== Mus musculus Hcar1 Hydroxycarboxylic acid receptor 1 ==

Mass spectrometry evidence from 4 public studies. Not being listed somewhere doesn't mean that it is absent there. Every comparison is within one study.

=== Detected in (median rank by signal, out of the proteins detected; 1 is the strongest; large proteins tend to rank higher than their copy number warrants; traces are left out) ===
- subcutaneous adipose tissue — rank 2800 of 8700 (1 study)
- visceral adipose tissue — rank 3000 of 8700 (1 study)
- gonadal white adipocytes — rank 4200 of 7600 (1 study)
- glomeruli — rank 5700 of 9700 (1 study)
- kidney glomerulus — rank 5600 of 8800 (1 study)